**Mus musculus Dennd2a (DENN domain-containing protein 2A)**

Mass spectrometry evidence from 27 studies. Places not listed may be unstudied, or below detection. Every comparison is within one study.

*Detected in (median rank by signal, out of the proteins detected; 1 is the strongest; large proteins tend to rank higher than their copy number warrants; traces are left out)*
• E0771 cells [#1400 of 6000 (1 study)]
• ML-1 cells [#1600 of 7000 (1 study)]
• IMG microglial cells [#1900 of 8300 (1 study)]
• podocytes [#3300 of 7400 (1 study)]
• spinal cord neural stem cells [#2800 of 5400 (1 study)]
• spinal cord stem cell cultures [#3700 of 7700 (1 study)]
• pericytes [#3300 of 5000 (1 study)]
• neural stem cells [#3800 of 6500 (2 studies, 2600 to 5000)]
• CD8+ T cells [#4200 of 7700 (1 study)]
• embryonic stem cells [#3600 of 5300 (1 study)]
• embryonic fibroblasts [#4600 of 8300 (2 studies, 4100 to 5100)]
• posterior presomitic mesoderm [#4400 of 7400 (1 study)]
• spinal cord [#4300 of 6900 (1 study)]
• muscle stem cells [#4300 of 6900 (1 study)]
• B16-F10 cells [#4500 of 7400 (1 study)]
• kidney [#4400 of 6800 (1 study)]
• glomeruli [#5300 of 9700 (1 study)]
• anterior presomitic mesoderm [#4700 of 7500 (1 study)]
• NIH-3T3 cells [#4500 of 6800 (1 study)]
• kidney glomerulus [#5300 of 8800 (1 study)]
• embryo head [#4900 of 7400 (1 study)]
• somites [#4900 of 7500 (1 study)]
• hippocampal neurons [#5100 of 8000 (1 study)]

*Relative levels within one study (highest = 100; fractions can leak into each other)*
• fractions of neural stem cells: cytosol 100, whole 66, nucleus 35

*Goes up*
• postnatal day 5 vs day 2 — oocytes isolated from mouse ovaries — 22x (n=6)
• postnatal day 15 vs day 10 — oocytes isolated from mouse ovaries — 2.1x (n=6)

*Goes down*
• CYLD-deficient vs wild-type, day 3 of reprogramming — mouse embryonic fibroblasts and early iPSC colonies during reprogramming with Yamanaka factors — 2.7x (n=3)
• Ndufs4 knockout vs non-targeting control — allograft tumors of mouse melanoma cells grown in C57BL/6 mice — 3.4x (n=4)
• postnatal day 10 vs day 5 — oocytes isolated from mouse ovaries — 3.9x (n=6)

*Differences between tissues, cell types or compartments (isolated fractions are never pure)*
• nucleus vs cytosol — mouse neural stem cells — 2.9x lower (n=4)

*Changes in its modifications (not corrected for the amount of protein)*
• S275 phosphorylation (Q8C4S8): HBSS starvation (1 h) vs fed DMEM, in ULK1-re-expressing cells — ULK1/ULK2 double knockout mouse embryonic fibroblasts — 1.7x lower (n=5)
• S275 phosphorylation (Q8C4S8): 32 °C vs 37 °C, both in 350 mOsm/l medium — quiescent primary lung fibroblasts from mice, grown to confluence in culture — 1.5x higher (n=2)
• S327 phosphorylation (Q8C4S8): HBSS starvation (1 h) vs fed DMEM, in ULK1-re-expressing cells — ULK1/ULK2 double knockout mouse embryonic fibroblasts — 2.1x lower (n=5)
• S327 phosphorylation (Q8C4S8): 32 °C vs 37 °C, both in 350 mOsm/l medium — quiescent primary lung fibroblasts from mice, grown to confluence in culture — 1.4x higher (n=2)
• S497 phosphorylation (Q8C4S8): HBSS starvation (1 h) vs fed DMEM, in ULK1-re-expressing cells — ULK1/ULK2 double knockout mouse embryonic fibroblasts — 6.3x lower (n=5)
• S497 phosphorylation (Q8C4S8): pilocarpine-induced status epilepticus vs mock treatment, both 4 h after, diazepam given to both — hippocampus of adult male C57BL/6N mice — 1.6x higher (n=4)
• S497 phosphorylation (Q8C4S8): pilocarpine-induced status epilepticus vs mock treatment, both 24 h after, diazepam given to both — hippocampus of adult male C57BL/6N mice — 2.2x higher (n=4)
• S512 and/or S514 and/or S516 phosphorylation (Q8C4S8): 32 °C vs 37 °C, both in 350 mOsm/l medium — quiescent primary lung fibroblasts from mice, grown to confluence in culture — 1.8x higher (n=2)